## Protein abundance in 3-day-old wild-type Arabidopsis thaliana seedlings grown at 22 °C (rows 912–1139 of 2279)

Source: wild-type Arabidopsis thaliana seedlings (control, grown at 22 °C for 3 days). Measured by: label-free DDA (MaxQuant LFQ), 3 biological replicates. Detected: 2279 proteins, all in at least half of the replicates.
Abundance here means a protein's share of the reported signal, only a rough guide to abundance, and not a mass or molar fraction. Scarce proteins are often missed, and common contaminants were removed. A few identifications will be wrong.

| Gene name | Accession | Description | Amount (%) |
| --- | --- | --- | --- |
| TUBB9 | P29517 | Tubulin beta-9 chain | 0.015 |
| Mge2 | Q8LB47 | GrpE protein homolog 2, mitochondrial | 0.015 |
| PICC | F4ISU2 | Early endosome antigen | 0.015 |
| At5g05010 | Q93Y22 | Coatomer subunit delta | 0.015 |
| WHY1 | Q9M9S3 | Single-stranded DNA-binding protein WHY1, chloroplastic | 0.015 |
| PNP1 | Q8GZQ3 | Polyribonucleotide nucleotidyltransferase 1, chloroplastic | 0.015 |
| At3g62530 | Q94K48 | ARM repeat superfamily protein | 0.015 |
| MFP1 | Q9LW85 | MAR-binding filament-like protein 1 | 0.015 |
| RPS3B | Q9M339 | Small ribosomal subunit protein uS3y | 0.015 |
| KCR1 | Q8L9C4 | Very-long-chain 3-oxoacyl-CoA reductase 1 | 0.015 |
| PPI1 | O23144 | Proton pump-interactor 1 | 0.015 |
| F28N24.2 | Q9LP58 | Uncharacterized protein F28N24.2 | 0.015 |
| F28N24.20 | Q9LP40 | Putative cysteine proteinase | 0.015 |
| ENODL2 | Q9T076 | Early nodulin-like protein 2 | 0.015 |
| CLPT1 | Q93WL3 | ATP-dependent Clp protease ATP-binding subunit CLPT1, chloroplastic | 0.015 |
| CSP41A | Q9LYA9 | Chloroplast stem-loop binding protein of 41 kDa a, chloroplastic | 0.015 |
| At5g10160 | Q9LX13 | 3-hydroxyacyl-[acyl-carrier-protein] dehydratase | 0.015 |
| VHA-G1 | O82628 | V-type proton ATPase subunit G1 | 0.015 |
| ECHIA | Q6NL24 | Probable enoyl-CoA hydratase 1, peroxisomal | 0.015 |
| At2g40660 | Q93VB0 | Nucleic acid-binding, OB-fold-like protein | 0.014 |
| RD2 | Q9SIJ8 | Adenine nucleotide alpha hydrolases-like superfamily protein | 0.014 |
| RABB1C | P92963 | Ras-related protein RABB1c | 0.014 |
| DRP1A | P42697 | Phragmoplastin DRP1A | 0.014 |
| PIN1 | Q9SL42 | Peptidyl-prolyl cis-trans isomerase Pin1 | 0.014 |
| PPC1 | Q9MAH0 | Phosphoenolpyruvate carboxylase 1 | 0.014 |
| FSD2 | Q9LU64 | Superoxide dismutase [Fe] 2, chloroplastic | 0.014 |
| F14P22.40 | Q9M2H1 | Uncharacterized protein F14P22.40 | 0.014 |
| BXL2 | Q94KD8 | Probable beta-D-xylosidase 2 | 0.014 |
| HEME1 | Q93ZB6 | Uroporphyrinogen decarboxylase 1, chloroplastic | 0.014 |
| ATP1 | Q9LU63 | Probable pterin-4-alpha-carbinolamine dehydratase, chloroplastic | 0.014 |
| At1g01800 | Q94K30 | AT1G01800 protein | 0.014 |
| Q8L9N4 | Q8L9N4 | 60S ribosomal protein L6, putative | 0.014 |
| AGAL3 | Q8VXZ7 | Alpha-galactosidase 3 | 0.014 |
| PHS1 | Q9LIB2 | Alpha-glucan phosphorylase 1 | 0.014 |
| PFP-ALPHA1 | Q9SYP2 | Pyrophosphate--fructose 6-phosphate 1-phosphotransferase subunit alpha 1 | 0.014 |
| FAB2 | O22832 | Stearoyl-[acyl-carrier-protein] 9-desaturase 7, chloroplastic | 0.014 |
| CYN | O22683 | Cyanate hydratase | 0.014 |
| PFP-BETA1 | Q8W4M5 | Pyrophosphate--fructose 6-phosphate 1-phosphotransferase subunit beta 1 | 0.014 |
| LEA25 | Q9SIN3 | Late embryogenesis abundant domain-containing protein / LEA domain-containing protein | 0.014 |
| BGAL10 | Q9FN08 | Beta-galactosidase 10 | 0.014 |
| F26K24.7 | Q9SF20 | F26K24.7 protein | 0.014 |
| ERF1-2 | Q9LPV8 | Eukaryotic peptide chain release factor subunit 1-2 | 0.014 |
| RABG3F/RABG3E | Q9LS94 | Ras-related protein RABG3f | 0.014 |
| RPT4B | Q9MAK9 | 26S proteasome regulatory subunit S10B homolog B | 0.014 |
| GSH1 | P46309 | Glutamate--cysteine ligase, chloroplastic | 0.014 |
| At1g58270 | Q8L7C1 | Expressed protein | 0.014 |
| NOP5-2 | Q9MAB3 | Probable nucleolar protein 5-2 | 0.014 |
| PIP2-6 | Q9ZV07 | Probable aquaporin PIP2-6 | 0.014 |
| VHA-H | Q9LX65 | V-type proton ATPase subunit H | 0.014 |
| AMC4 | O64517 | Metacaspase-4 | 0.014 |
| RPL35 | Q8VZ55 | Large ribosomal subunit protein bL35c | 0.014 |
| At3g49470 | Q94JX9 | Nascent polypeptide-associated complex subunit alpha-like protein 2 | 0.014 |
| LAP2 | Q944P7 | Leucine aminopeptidase 2, chloroplastic | 0.014 |
| NAD7 | P93306 | NADH dehydrogenase [ubiquinone] iron-sulfur protein 2 | 0.014 |
| CAD4 | P48523 | Cinnamyl alcohol dehydrogenase 4 | 0.014 |
| CLPR2 | Q9XJ36 | ATP-dependent Clp protease proteolytic subunit-related protein 2, chloroplastic | 0.014 |
| GH3.15 | Q8GZ29 | Indole-3-acetic acid-amido synthetase GH3.15 | 0.014 |
| VHA-B2 | Q9SZN1 | V-type proton ATPase subunit B2 | 0.014 |
| PCNA2 | Q9ZW35 | Proliferating cell nuclear antigen 2 | 0.014 |
| RNJ | Q84W56 | Ribonuclease J | 0.014 |
| SAFE1 | Q8VZB5 | Rubisco methyltransferase family protein | 0.014 |
| MQD19.19 | Q9FG81 | Aluminum induced protein with YGL and LRDR motifs | 0.014 |
| CSY4 | P20115 | Citrate synthase 4, mitochondrial | 0.014 |
| IRP5 | Q9LP53 | Alba DNA/RNA-binding protein | 0.014 |
| NOP56 | Q9SGT7 | Nucleolar protein 56 | 0.014 |
| PLAT1 | O65660 | PLAT domain-containing protein 1 | 0.014 |
| HOP2 | Q5XEP2 | Hsp70-Hsp90 organizing protein 2 | 0.014 |
| At1g68590/At5g15760 | Q9SX22 | Small ribosomal subunit protein cS23z | 0.013 |
| NAP1;1 | Q9SZI2 | Nucleosome assembly protein 1;1 | 0.013 |
| GRF7 | Q96300 | 14-3-3-like protein GF14 nu | 0.013 |
| At4g28440 | O49453 | Uncharacterized protein At4g28440 | 0.013 |
| CYTB5-D | Q9ZWT2 | Cytochrome B5 isoform D | 0.013 |
| HSP70-8 | Q9SKY8 | Heat shock 70 kDa protein 8 | 0.013 |
| RPL18B | P42791 | Large ribosomal subunit protein eL18y | 0.013 |
| CP31B | Q9FGS0 | RNA-binding protein CP31B, chloroplastic | 0.013 |
| ADH1 | P06525 | Alcohol dehydrogenase class-P | 0.013 |
| accD | P56765 | Acetyl-coenzyme A carboxylase carboxyl transferase subunit beta, chloroplastic | 0.013 |
| CARA | Q9LVW7 | Carbamoyl phosphate synthase small chain, chloroplastic | 0.013 |
| UBC36 | Q9FZ48 | Ubiquitin-conjugating enzyme E2 36 | 0.013 |
| OSCA3.1 | Q9C8G5 | Hyperosmolality-gated Ca2+ permeable channel 3.1 | 0.013 |
| RBP45B | Q9SAB3 | Polyadenylate-binding protein RBP45B | 0.013 |
| RPS23A/RPS23B | Q9SF35 | Small ribosomal subunit protein uS12z | 0.013 |
| At3g24170 | P48641 | Glutathione reductase, cytosolic | 0.013 |
| RPP3B | Q9LVC9 | Large ribosomal subunit protein P3y | 0.013 |
| At3g61260 | Q9M2D8 | Uncharacterized protein At3g61260 | 0.013 |
| At1g27090 | Q9LFX8 | Glycine-rich protein | 0.013 |
| HISN4 | Q9SZ30 | Imidazole glycerol phosphate synthase hisHF, chloroplastic | 0.013 |
| PER44 | Q93V93 | Peroxidase 44 | 0.013 |
| At3g02730 | Q9XFH8 | Thioredoxin F1, chloroplastic | 0.013 |
| PGI1 | Q8H103 | Glucose-6-phosphate isomerase 1, chloroplastic | 0.013 |
| ACO4 | Q06588 | 1-aminocyclopropane-1-carboxylate oxidase 4 | 0.013 |
| At5g46580 | Q9LS25 | Pentatricopeptide repeat-containing protein At5g46580, chloroplastic | 0.013 |
| At2g21530 | Q8GWP4 | At2g21530 | 0.013 |
| AHA1 | P20649 | ATPase 1, plasma membrane-type | 0.013 |
| BCAT3 | Q9M401 | Branched-chain-amino-acid aminotransferase 3, chloroplastic | 0.013 |
| RH11 | Q8LA13 | DEAD-box ATP-dependent RNA helicase 11 | 0.013 |
| WIN1 | Q9M8M7 | Acetylornithine aminotransferase, chloroplastic/mitochondrial | 0.013 |
| SCPL20 | Q8L7B2 | Serine carboxypeptidase-like 20 | 0.013 |
| P67 | Q8GWE0 | Pentatricopeptide repeat-containing protein At4g16390, chloroplastic | 0.013 |
| SVB | Q9FXB0 | At1g56580/F25P12_18 | 0.013 |
| F18L15.150 | Q9SN96 |  | 0.013 |
| AHASS1 | Q93YZ7 | Acetolactate synthase small subunit 1, chloroplastic | 0.013 |
| OTC | O50039 | Ornithine transcarbamylase, chloroplastic | 0.013 |
| At4g09670 | Q9SZ83 | Uncharacterized oxidoreductase At4g09670 | 0.013 |
| PAP26 | Q949Y3 | Bifunctional purple acid phosphatase 26 | 0.013 |
| DRP2B | Q9LQ55 | Dynamin-2B | 0.013 |
| At3g13860 | Q93ZM7 | Chaperonin CPN60-like 2, mitochondrial | 0.013 |
| LHB1B1 | Q39142 | Chlorophyll a-b binding protein, chloroplastic | 0.013 |
| PHOT1 | O48963 | Phototropin-1 | 0.013 |
| DAPB1/DAPB2 | O80574 | 4-hydroxy-tetrahydrodipicolinate reductase 1, chloroplastic | 0.013 |
| EDD1 | Q8L785 | Glycine--tRNA ligase, chloroplastic/mitochondrial 2 | 0.013 |
| SAP2 | Q9ZVS4 | Eukaryotic aspartyl protease family protein | 0.013 |
| At2g34040 | O22957 | Apoptosis inhibitory protein 5 (API5) | 0.013 |
| At4g27450 | Q93V62 | AT4g27450/F27G19_50 | 0.013 |
| SCPL35 | Q9LEY1 | Serine carboxypeptidase-like 35 | 0.012 |
| GPX1 | P52032 | Phospholipid hydroperoxide glutathione peroxidase 1, chloroplastic | 0.012 |
| THI1 | Q38814 | Thiamine thiazole synthase, chloroplastic | 0.012 |
| PEX11E | Q84JW1 | Peroxisomal membrane protein 11E | 0.012 |
| ADG2 | P55229 | Glucose-1-phosphate adenylyltransferase large subunit 1, chloroplastic | 0.012 |
| PSAH1/PSAH2 | Q9SUI7 | Photosystem I reaction center subunit VI-1, chloroplastic | 0.012 |
| FDC1 | O23344 | Ferredoxin C 1, chloroplastic | 0.012 |
| SUMO1 | P55852 | Small ubiquitin-related modifier 1 | 0.012 |
| At1g30630 | Q9SA78 | Coatomer subunit epsilon-1 | 0.012 |
| RPS21C | Q3E902 | Small ribosomal subunit protein eS21y | 0.012 |
| CITRX | Q9M7X9 | Thioredoxin-like protein CITRX, chloroplastic | 0.012 |
| At5g66530 | Q9FJY6 | glucose-6-phosphate 1-epimerase | 0.012 |
| HOP1 | Q9LNB6 | Hsp70-Hsp90 organizing protein 1 | 0.012 |
| At3g26720 | P94078 | Alpha-mannosidase At3g26720 | 0.012 |
| SHM3 | Q94JQ3 | Serine hydroxymethyltransferase 3, chloroplastic | 0.012 |
| T6H22.14 | Q9SGT3 | Obg-like ATPase 1 | 0.012 |
| PAP13 | Q8S9M1 | Probable plastid-lipid-associated protein 13, chloroplastic | 0.012 |
| TUBB8 | P29516 | Tubulin beta-8 chain | 0.012 |
| GLT1 | Q9LV03 | Glutamate synthase 1 [NADH], chloroplastic | 0.012 |
| MRF3 | Q8W4Q4 | MA3 DOMAIN-CONTAINING TRANSLATION REGULATORY FACTOR 3 | 0.012 |
| HISN8 | Q9C5U8 | Histidinol dehydrogenase, chloroplastic | 0.012 |
| CJD1 | Q93WG3 | Protein CHLOROPLAST J-LIKE DOMAIN 1, chloroplastic | 0.012 |
| RAD23D | Q84L30 | Ubiquitin receptor RAD23d | 0.012 |
| RIQ1 | Q9SD79 | Wiskott-aldrich syndrome family protein, putative (DUF1118) | 0.012 |
| ADK2 | Q9FK35 | Adenylate kinase 3 | 0.012 |
| At2g04520 | Q9SJB9 | Eukaryotic translation initiation factor 4C | 0.012 |
| WPP2 | Q9C500 | WPP domain-containing protein 2 | 0.012 |
| VSR4/VSR3 | Q56ZQ3 | Vacuolar-sorting receptor 4 | 0.012 |
| OVA3 | Q9FEA2 | Glutamate--tRNA ligase, chloroplastic/mitochondrial | 0.012 |
| CYP38 | Q9SSA5 | Peptidyl-prolyl cis-trans isomerase CYP38, chloroplastic | 0.012 |
| CGR2 | Q9M2Y6 | Probable pectin methylesterase CGR2 | 0.012 |
| At3g08943 | F4IYK3 | ARM repeat superfamily protein | 0.012 |
| U2A' | P43333 | U2 small nuclear ribonucleoprotein A' | 0.012 |
| APT1 | P31166 | Adenine phosphoribosyltransferase 1, chloroplastic | 0.012 |
| FKBP13 | Q9SCY2 | Peptidyl-prolyl cis-trans isomerase FKBP13, chloroplastic | 0.012 |
| At1g50380 | Q9SX53 | Prolyl endopeptidase | 0.012 |
| At5g12110 | Q84WM9 | Elongation factor 1-beta 1 | 0.012 |
| RHON1 | Q94K75 | Rho-N domain-containing protein 1, chloroplastic | 0.012 |
| TWN2 | P93736 | Valine--tRNA ligase, mitochondrial 1 | 0.012 |
| At4g38220 | C0Z224 | Aminoacylase-1 | 0.012 |
| ILA | F4I893 | Protein ILITYHIA | 0.012 |
| GSDA | Q94BU8 | Guanosine deaminase | 0.012 |
| TUBA3/TUBA5 | Q56WH1 | Tubulin alpha-3 chain | 0.012 |
| PBB2 | Q7DLS1 | Proteasome subunit beta type-7-B | 0.012 |
| PATL4 | Q94C59 | Patellin-4 | 0.012 |
| GDI1 | Q96254 | Guanosine nucleotide diphosphate dissociation inhibitor 1 | 0.012 |
| PDF1B | Q9FUZ2 | Peptide deformylase 1B, chloroplastic/mitochondrial | 0.012 |
| OOP | Q94AM1 | Organellar oligopeptidase A, chloroplastic/mitochondrial | 0.012 |
| At1g33040 | Q8LGC6 | Nascent polypeptide-associated complex subunit alpha-like protein 5 | 0.012 |
| IAR4 | Q8H1Y0 | Pyruvate dehydrogenase E1 component subunit alpha-2, mitochondrial | 0.012 |
| At2g40290 | Q9SIZ2 | Eukaryotic translation initiation factor 2 subunit alpha homolog | 0.012 |
| BPA1 | Q9LFD5 | Binding partner of ACD11 1 | 0.011 |
| RHM1 | Q9SYM5 | Trifunctional UDP-glucose 4,6-dehydratase/UDP-4-keto-6-deoxy-D-glucose 3,5-epimerase/UDP-4-keto-L-rhamnose-reductase RHM1 | 0.011 |
| T20H2.2 | Q9LNU5 | T20H2.2 protein | 0.011 |
| At1g72550 | Q9SGE9 | Phenylalanine--tRNA ligase beta subunit, cytoplasmic | 0.011 |
| PMM | O80840 | Phosphomannomutase | 0.011 |
| CCH | O82089 | Copper transport protein CCH | 0.011 |
| GCP1 | Q94B08 | Germination-specific cysteine protease 1 | 0.011 |
| PIP1-3 | Q08733 | Aquaporin PIP1-3 | 0.011 |
| CBR2 | P83291 | NADH-cytochrome b5 reductase-like protein | 0.011 |
| PAE11 | Q9FH82 | Pectin acetylesterase 11 | 0.011 |
| NRP1/NRP2 | Q9CA59 | NAP1-related protein 1 | 0.011 |
| RPS25B | Q9SIK2 | Small ribosomal subunit protein eS25y | 0.011 |
| VLN2 | O81644 | Villin-2 | 0.011 |
| rpl22 | P56795 | Large ribosomal subunit protein uL22c | 0.011 |
| T22E16.70 | Q9M2T8 | 2-oxoglutarate dehydrogenase, mitochondrial | 0.011 |
| F14P3.15 | Q8W4A0 | Eukaryotic translation initiation factor 3 subunit M | 0.011 |
| SKS4 | O65449 | At4g22010 | 0.011 |
| At3g04600 | Q9SR15 | Tryptophan--tRNA ligase, cytoplasmic | 0.011 |
| TPT | Q9ZSR7 | Triose phosphate/phosphate translocator TPT, chloroplastic | 0.011 |
| At4g13200 | Q8LDV3 | Uncharacterized protein At4g13200, chloroplastic | 0.011 |
| KAB1 | O23016 | Probable voltage-gated potassium channel subunit beta | 0.011 |
| T22K18.16 | Q9SR67 | AT3g10020/T22K18_16 | 0.011 |
| XK2 | Q949W8 | Xylulose kinase 2 | 0.011 |
| CBSX1 | O23193 | CBS domain-containing protein CBSX1, chloroplastic | 0.011 |
| At2g45180 | Q42044 | At2g45180 | 0.011 |
| F27K7.11 | Q9FVP6 | 3-phosphoshikimate 1-carboxyvinyltransferase | 0.011 |
| VHA-F | Q9ZQX4 | V-type proton ATPase subunit F | 0.011 |
| CAD1 | Q9CAI3 | Probable cinnamyl alcohol dehydrogenase 1 | 0.011 |
| PAP4 | Q9LU85 | Probable plastid-lipid-associated protein 4, chloroplastic | 0.011 |
| UCRQ-1/UCRQ-2 | Q9SG91 | Cytochrome b-c1 complex subunit 8-1, mitochondrial | 0.011 |
| Q8LFH1 | Q8LFH1 | Aldose 1-epimerase | 0.011 |
| MTE17.12 | Q8GXG3 | Bifunctional inhibitor/lipid-transfer protein/seed storage 2S albumin superfamily protein | 0.011 |
| WHY3 | Q66GR6 | Single-stranded DNA-binding protein WHY3, chloroplastic | 0.011 |
| At5g55070 | Q9FLQ4 | Dihydrolipoyllysine-residue succinyltransferase component of 2-oxoglutarate dehydrogenase complex 1, mitochondrial | 0.011 |
| PHB2 | Q9ZNT7 | Prohibitin-2, mitochondrial | 0.011 |
| FNRL | Q9XI55 | F9L1.8 protein | 0.011 |
| PYG7 | B9DHG0 | Tetratricopeptide repeat domain-containing protein PYG7, chloroplastic | 0.011 |
| UP3 | Q9SIP1 | Stress-response A/B barrel domain-containing protein UP3 | 0.011 |
| HBP1 | Q9SHG8 | At1g17100 | 0.011 |
| RPN8A/RPN8B | O24412 | 26S proteasome non-ATPase regulatory subunit 7 homolog A | 0.011 |
| MBF1A | Q9SJI8 | Multiprotein-bridging factor 1a | 0.011 |
| SAL1 | Q42546 | 3'(2'),5'-bisphosphate nucleotidase 1 | 0.011 |
| UBP12 | Q9FPT1 | Ubiquitin C-terminal hydrolase 12 | 0.011 |
| SKL2 | O82290 | Probable inactive shikimate kinase like 2, chloroplastic | 0.011 |
| PHB6 | Q9SIL6 | Prohibitin-6, mitochondrial | 0.011 |
| At5g39410 | Q8LGI2 | Probable mitochondrial saccharopine dehydrogenase-like oxidoreductase At5g39410 | 0.011 |
| SKU5 | Q9SU40 | Monocopper oxidase-like protein SKU5 | 0.011 |
| CPK3 | Q42479 | Calcium-dependent protein kinase 3 | 0.011 |
| RPP1B | O23095 | Large ribosomal subunit protein P1z | 0.011 |
| RH38 | Q93ZG7 | DEAD-box ATP-dependent RNA helicase 38 | 0.011 |
| At1g01170/F6F3_5 | Q8GXJ9 | Uncharacterized protein At1g01170/F6F3_5 | 0.011 |
| rps11 | P56802 | Small ribosomal subunit protein uS11c | 0.011 |
| GAD2 | Q42472 | Glutamate decarboxylase 2 | 0.011 |
| At5g19370 | Q93WI0 | Rhodanese-like/PpiC domain-containing protein 12, chloroplastic | 0.011 |
| At2g27680 | Q9ZUX0 | At2g27680/F15K20.22 | 0.011 |
| At2g20360 | Q9SK66 | NADH dehydrogenase [ubiquinone] 1 alpha subcomplex subunit 9, mitochondrial | 0.01 |
| IDH1/IDH3 | Q8LFC0 | Isocitrate dehydrogenase [NAD] regulatory subunit 1, mitochondrial | 0.01 |
| MAH20.10 | Q93VT6 | Ribosomal RNA small subunit methyltransferase J | 0.01 |
| PPD5 | P82715 | PsbP domain-containing protein 5, chloroplastic | 0.01 |
| CSD1 | P24704 | Superoxide dismutase [Cu-Zn] 1 | 0.01 |
| HPR2 | Q9CA90 | Glyoxylate/hydroxypyruvate reductase A HPR2 | 0.01 |
| FES1A | Q84J81 | Fes1A | 0.01 |
| IPP2 | Q42553 | Isopentenyl-diphosphate Delta-isomerase II, chloroplastic | 0.01 |